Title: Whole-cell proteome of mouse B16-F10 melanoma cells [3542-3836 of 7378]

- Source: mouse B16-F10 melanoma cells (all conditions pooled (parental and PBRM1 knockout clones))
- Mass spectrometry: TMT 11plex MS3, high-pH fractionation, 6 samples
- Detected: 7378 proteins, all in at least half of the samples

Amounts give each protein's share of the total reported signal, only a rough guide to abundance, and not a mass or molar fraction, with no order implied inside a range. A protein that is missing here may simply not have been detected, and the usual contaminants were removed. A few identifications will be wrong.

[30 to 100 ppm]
- Abhd14b
- Ablim1
- Abraxas2
- Acbd5
- Akt2
- Alg11
- Alg6
- Amfr
- Ankzf1
- Ap3s1
- Arf4
- Arfgap3
- Arfrp1
- Arhgef10l
- Arid1b
- Arl5a
- Arl8a
- Arsb
- Ascc2
- Atg4b
- Atp5me
- Atpaf1
- Avl9
- Bag4
- Bckdk
- Blm
- Bud13
- Bud23
- Cactin
- Capns1
- Casp2
- Cbl
- Ccdc43
- Cd2bp2
- Cdc42bpg
- Cert1
- Cetn3
- Chsy1
- Cks1b
- Clptm1l
- Cnot4
- Cnpy4
- Cpox
- Crip2
- Cwf19l2
- Cxxc1
- Cyfip2
- Dgcr8
- Dglucy
- Dhcr24
- Dhodh
- Dis3l
- Dmrta2
- Dnajc15
- Dnph1
- Dpcd
- Dph6
- Drap1
- Drosha
- Dus2
- Ecsit
- Ehbp1
- Eif1ad
- Erap1
- Ergic3
- Eri3
- Erlec1
- Fadd
- Fah
- Fam120c
- Fam135a
- Fam193a
- Fbxo2
- Fbxo3
- Fbxo42
- Fer
- Fhl3
- Fnbp1
- Fndc3a
- Fsaf1
- Gabarap
- Gfm2
- Git2
- Gle1
- Gli3
- Gltp
- Gng12
- Gnpda2
- Gpat4
- Gtf2h1
- Gtf2h2
- Gtf3a
- Gusb
- H2bc26
- Hat1
- Haus4
- Haus5
- Hcfc2
- Hddc2
- Helz
- Hexb
- Hmga2
- Hmgn2
- Hps5
- Hsdl2
- Ifrd1
- Ing3
- Itch
- Kctd15
- Kdm2a
- Kdm5a
- Kif16b
- Kifap3
- Klhl9
- Kti12
- Lamp1
- Lamtor2
- Lats1
- Leo1
- Lgals8
- Lrrk1
- Lsm6
- Ltv1
- Lyplal1
- Lyrm2
- Mapre2
- Mcts1
- Mettl15
- Mettl21A
- Mff
- Mgat2
- Mid1ip1
- Mob2
- Mocs3
- Mrpl17
- Mrpl38
- Mrpl4
- Mrpl41
- Mrpl49
- Mrpl52
- Mrpl57
- Mrps25
- Mrps6
- Mtmr10
- Mtrr
- Myadm
- Mydgf
- Myo19
- Naa40
- Nanp
- Ndrg1
- Ndufa13
- Ndufaf3
- Ndufb4
- Necap1
- Nelfe
- Neo1
- Nfia
- Nfu1
- Nipsnap1
- Nktr
- Nol9
- Notch2
- Npm3
- Nsmce2
- Ocrl
- Odc1
- Ogg1
- Orc3
- Orc4
- Orc5
- Ostf1
- Otulin
- Pafah1b2
- Pafah2
- Paip1
- Pald1
- Pank4
- Parvb
- Pclaf
- Pdcd2l
- Pdlim2
- Plbd2
- Plgrkt
- Plrg1
- Polr2d
- Polr2h
- Polr2i
- Polr2j
- Polr3e
- Pom121
- Pot1
- Ppm1l
- Ppox
- Ppp1r37
- Ppt2
- Prr12
- Prxl2a
- Psmb4
- Ptcd2
- Ptpmt1
- Ptrhd1
- Pus3
- Pwp1
- Q8C3W1, Uncharacterized protein C1orf198 homolog
- Qrich1
- Rab12
- Rab13
- Rab27a
- Rab28
- Rab5b
- Raf1
- Rbm15b
- Rbmx2
- Rcc1l
- Rcl1
- Rdh13
- Recql
- Reep5
- Rmdn3
- Rnaseh2b
- Rnps1
- Rprd1a
- Rps19bp1
- Rps6ka4
- Rtn4ip1
- Rufy3
- Scyl3
- Sema4c
- Setd1a
- Slc1a5
- Slc4a7
- Slx9
- Sms
- Smyd5
- Snrpc
- Snrpe
- Snx25
- Sos2
- Sqle
- Srek1
- Stxbp3
- Suds3
- Surf1
- Surf4
- Syt4
- Szrd1
- Tatdn1
- Tbc1d17
- Tbc1d22a
- Tbcel
- Tcaf1
- Tent4b
- Tgs1
- Thoc6
- Thoc7
- Timm17a
- Timm23
- Timm8b
- Tjap1
- Tm9sf1
- Tma7
- Tmem11
- Tom1l2
- Tram2
- Trip4
- Trpv2
- Tsen15
- Ttyh2
- Tubgcp4
- Ube2f
- Ube2h
- Ubn2
- Ubp1
- Uck1
- Unc5c
- Unk
- Usp22
- Usp25
- Vars2
- Vps26c
- Vps4a
- Vti1b
- Wdr19
- Wdr55
- Wdr73
- Wipf2
- Yif1b
- Zbtb11
- Zbtb8os
- Zc3h8
- Zc3hav1l
- Znf207
- Znf608
- Zswim8